Title: Bacillus subtilis Type II methyltransferase M1.BsuMI (ydiO) [O34939]

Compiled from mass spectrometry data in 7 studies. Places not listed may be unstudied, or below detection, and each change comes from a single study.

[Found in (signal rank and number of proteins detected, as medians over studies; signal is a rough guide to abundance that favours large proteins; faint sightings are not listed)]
pellicle biofilm [rank 860 of 2500 (1 study)]
cultured cells [rank 710 of 1700 (6 studies, 360 to 990)]

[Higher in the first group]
Bacillus subtilis 168 cells grown in LB; ymcA deletion vs wild type, late exponential phase: 2-fold (n=4)
Bacillus subtilis 168 cells grown in LB; ymcA deletion vs (p)ppGpp0 parent, late exponential phase: 1.6-fold (n=4)

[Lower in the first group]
Bacillus subtilis PY79 wild-type cells; 3% ethanol (60 min) vs untreated: 2.1-fold (n=3)
Bacillus subtilis PY79 cells with clean deletion of rsbRA-rsbS and all other stressosome components; 3% ethanol (60 min) vs untreated, in stressosome deletion strain: 2-fold (n=3)
Bacillus subtilis PY79 cells with stop codons in rsbRA and rsbS and deletion of other stressosome components; 3% ethanol (60 min) vs untreated, in rsbRA/rsbS stop-codon strain: 2.3-fold (n=3)
Bacillus subtilis 168 cells grown in LB; transition phase vs late exponential phase, wild type: 2.1-fold (n=4)
Bacillus subtilis 168 cells grown in LB; transition phase vs late exponential phase, ymcA deletion: 1.7-fold (n=4)
Bacillus subtilis 168 cells grown in LB; transition phase vs late exponential phase, (p)ppGpp0 mutant: 1.5-fold (n=4)
pellicle biofilm of Bacillus subtilis NCIB 3610; 32 h vs 8 h of biofilm growth: 1.7-fold (n=3)